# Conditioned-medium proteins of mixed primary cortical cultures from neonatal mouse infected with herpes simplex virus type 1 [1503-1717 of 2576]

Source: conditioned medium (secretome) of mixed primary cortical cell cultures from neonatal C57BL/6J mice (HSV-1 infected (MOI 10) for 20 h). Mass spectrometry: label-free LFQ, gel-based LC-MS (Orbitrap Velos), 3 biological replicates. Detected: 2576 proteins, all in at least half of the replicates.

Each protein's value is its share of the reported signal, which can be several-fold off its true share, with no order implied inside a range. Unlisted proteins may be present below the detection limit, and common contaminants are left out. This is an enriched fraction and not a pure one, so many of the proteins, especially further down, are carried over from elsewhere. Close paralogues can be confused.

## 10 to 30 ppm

| Gene | Known location |
| --- | --- |
| Aacs | cytoplasm and cytosol |
| Abhd14b | cytoplasm and nucleus |
| Acadl | mitochondrion |
| Acadvl | mitochondrion |
| Acbd3 | Golgi and mitochondrion |
| Acyp2 |  |
| Add2 | cytoplasm and cytoskeleton |
| Adk | nucleus and cytoplasm |
| Adrm1 | cytoplasm and nucleus |
| Ago2 | cytoplasm and p-body |
| Ahnak |  |
| Alcam | cell membrane and cell projection |
| Aldh1l2 | mitochondrion |
| Amigo1 | cell membrane and perikaryon |
| Ampd3 |  |
| Anxa6 | cytoplasm and melanosome |
| Arf5 | Golgi and cytoplasm |
| Arfgap2 | cytoplasm and Golgi |
| Arhgap1 | cytoplasm |
| Arhgap5 | cytoplasm and cell membrane |
| Arhgef7 | cell junction and focal adhesion |
| Arid1a | nucleus |
| Arl8a | late endosome membrane and lysosome |
| Asf1a | nucleus and chromosome |
| Atp6v1f | cytoplasmic vesicle and secretory vesicle |
| Atp6v1g2 | melanosome and cytoplasmic vesicle |
| Atxn2l | membrane and cytoplasm |
| Bag1 | nucleus and cytoplasm |
| Bcas2 | nucleus and nucleolus |
| Cadm1 | cell membrane and synaptic cell membrane |
| Calb1 |  |
| Camkv | cell membrane and cytoplasmic vesicle membrane |
| Carm1 | nucleus and cytoplasm |
| Cat | peroxisome |
| Cd109 | cell membrane |
| Cdc5l | nucleus and cytoplasm |
| Cdkn1b | nucleus and cytoplasm |
| Celsr2 | cell membrane |
| Cfap20 | nucleus and cytoplasm |
| Chkb |  |
| Clstn3 | postsynaptic cell membrane and endoplasmic reticulum |
| Cnbp | nucleus and cytoplasm |
| Commd3 | cytoplasm and nucleus |
| Cpq | endoplasmic reticulum and Golgi |
| Cpsf7 | nucleus and cytoplasm |
| Cul5 | nucleus |
| Cyb5a | endoplasmic reticulum and microsome membrane |
| Cyb5r3 | endoplasmic reticulum and mitochondrion |
| Cyfip1 | cytoplasm and perinuclear region |
| Dazap1 | cytoplasm and nucleus |
| Ddx21 | nucleus and nucleolus |
| Ddx23 |  |
| Dip2b | cell projection and dendrite |
| Dlat | mitochondrion |
| Dlg1 | cell membrane and basolateral cell membrane |
| Dnaaf10 | dynein axonemal particle |
| Eef1akmt1 | cytoplasm |
| Eif4e | cytoplasm and p-body |
| Eif5b | cytoplasm |
| Elp4 | cytoplasm and nucleus |
| Elp6 | cytoplasm and nucleus |
| Eml2 | cytoplasm and cytoskeleton |
| Epha4 | cell membrane and cell projection |
| Epn2 | cytoplasm |
| Exosc4 | cytoplasm and nucleus |
| Fbln1 | secreted and extracellular space |
| Fmr1 | cytoplasm and cytoplasmic ribonucleoprotein granule |
| Gbe1 |  |
| Gde1 | cell membrane and cytoplasmic vesicle membrane |
| Get4 | cytoplasm and cytosol |
| Gga1 | Golgi and endosome membrane |
| Ggct |  |
| Gipc1 | cytoplasm and membrane |
| Git1 | cytoplasm and presynapse |
| Gmppb | cytoplasm |
| Gmpr2 |  |
| Gng4 | cell membrane |
| Golm2 | membrane |
| Gpd1l | cytoplasm |
| Gsk3b | cytoplasm and nucleus |
| Gstm2 | cytoplasm |
| Gtf2f1 | nucleus |
| Gtf2i | cytoplasm and nucleus |
| H1f10 |  |
| H2-K1 | membrane |
| Hexa | lysosome |
| Hook3 | cytoplasm and cytoskeleton |
| Htatsf1 | nucleus and chromosome |
| Huwe1 | cytoplasm and nucleus |
| Hyou1 | endoplasmic reticulum |
| Ilkap | cytoplasm |
| Itsn1 | endomembrane system and synapse |
| Lama2 | secreted and extracellular space |
| Lancl1 | cytoplasm and cell membrane |
| Lgmn | lysosome |
| Lrrc47 |  |
| Lsamp | cell membrane |
| Luc7l2 | nucleus and nucleoplasm |
| Mad2l1 | nucleus and chromosome |
| Man2c1 | cytoplasm |
| Maoa | mitochondrion |
| Map4k4/Mink1 | cytoplasm |
| Mapk10/Mapk9 | cytoplasm and membrane |
| Mapk3 | cytoplasm and nucleus |
| Mat2b |  |
| Mcrip1 | nucleus and cytoplasm |
| Mcts1 | cytoplasm |
| Metrn | secreted |
| Mta2 | nucleus |
| Mtcl3 | membrane |
| Myh14 |  |
| Naa10 | cytoplasm and nucleus |
| Nanp |  |
| Ncbp1 | nucleus and cytoplasm |
| Ndrg4 | cytoplasm and cytosol |
| Nectin2 | cell membrane |
| Nenf | secreted and extracellular space |
| Nmral1 | cytoplasm and perinuclear region |
| Nmt1 | cytoplasm and cytosol |
| Npepl1 |  |
| Npm3 | nucleus and nucleolus |
| Nqo1 | cytoplasm and cytosol |
| Nsdhl | endoplasmic reticulum and lipid droplet |
| Nt5c2 | cytoplasm and cytosol |
| Nudt11/Nudt10 | cytoplasm |
| Ociad1 | endosome |
| Ogt | cytoplasm and nucleus |
| Olfm1 | secreted and synapse |
| Osbp | cytoplasm and cytosol |
| Pacsin2 | cytoplasm and cytoskeleton |
| Pcnp | nucleus |
| Pdgfrb | cell membrane and cytoplasmic vesicle |
| Pef1 | cytoplasm and endoplasmic reticulum |
| Pfdn6 |  |
| Plcb3 | cytoplasm and membrane |
| Pld3 | endoplasmic reticulum and lysosome |
| Por | endoplasmic reticulum |
| Ppa2 | mitochondrion |
| Ppie | nucleus |
| Ppm1e | nucleus and cytoplasm |
| Ppp1r12a | cytoplasm and cytoskeleton |
| Ppp1r2 |  |
| Ppp2r5d |  |
| Ppp6r3 | cytoplasm and nucleus |
| Prkacb | cytoplasm and cell membrane |
| Prps2 |  |
| Ptgds | rough endoplasmic reticulum and nucleus |
| Ptgr2 | cytoplasm |
| Ptrhd1 |  |
| Qsox2 | membrane |
| Rab21 | endoplasmic reticulum and Golgi |
| Rab4b | cell membrane and early endosome membrane |
| Rabggtb |  |
| Rangap1 | cytoplasm and nucleus |
| Rbm25 | nucleus and cytoplasm |
| Rbm26 |  |
| Rbx1 | cytoplasm and nucleus |
| Relch | recycling endosome and Golgi |
| Rgmb | cell membrane and membrane raft |
| Rock2 | cytoplasm and cell membrane |
| Rpp30 | nucleus and nucleolus |
| Rragc/Rragd | cytoplasm and nucleus |
| Sar1b | endoplasmic reticulum and Golgi |
| Scpep1 | secreted |
| Sec24b |  |
| Septin6 | cytoplasm and cytoskeleton |
| Serpinf1 | secreted and melanosome |
| Sf3a2 | nucleus |
| Sf3b5 | nucleus |
| Shtn1 | perikaryon and cell projection |
| Siae | lysosome and cytoplasm |
| Slc12a4 | cell membrane |
| Sltm | nucleus |
| Smap |  |
| Smap2 | cytoplasm |
| Smarca2 | nucleus |
| Snap25 | cytoplasm and perinuclear region |
| Snx27 | early endosome membrane and cytoplasm |
| Sorbs2 | cytoplasm and perinuclear region |
| Spag7 | nucleus |
| Spock2 | secreted and extracellular space |
| Srpk2 | cytoplasm and nucleus |
| Srrt | nucleus and nucleoplasm |
| Srsf10 | nucleus |
| Ssbp1 | mitochondrion |
| Stard5 |  |
| Stau1 | cytoplasm and rough endoplasmic reticulum |
| Strip1 | cytoplasm |
| Strn3 | cytoplasm and membrane |
| Syne3 | nucleus and rough endoplasmic reticulum |
| Tbl1xr1 | nucleus |
| Tcerg1 | nucleus |
| Thoc2 | nucleus and cytoplasm |
| Tial1 | nucleus and cytoplasm |
| Tigar | cytoplasm and nucleus |
| Timm9 | mitochondrion |
| Tom1 | cytoplasm and endosome membrane |
| Tom1l2 |  |
| Tpd52 |  |
| Tra2b | nucleus |
| Tsr2 |  |
| Tubb4a | cytoplasm and cytoskeleton |
| U2surp | nucleus |
| Ubl4a | cytoplasm and cytosol |
| Uchl5 | cytoplasm and nucleus |
| Vamp3 | early endosome membrane and recycling endosome membrane |
| Vasn | membrane |
| Vdac1 | mitochondrion and cell membrane |
| Virma | nucleus and nucleoplasm |
| Wdr13 | nucleus |
| Wdr54 | vesicle and cytoplasm |
| Ybx3 | cytoplasm and nucleus |
| Yes1 | cell membrane and cytoplasm |
| Zfp947 |  |
| Znf638 | nucleus |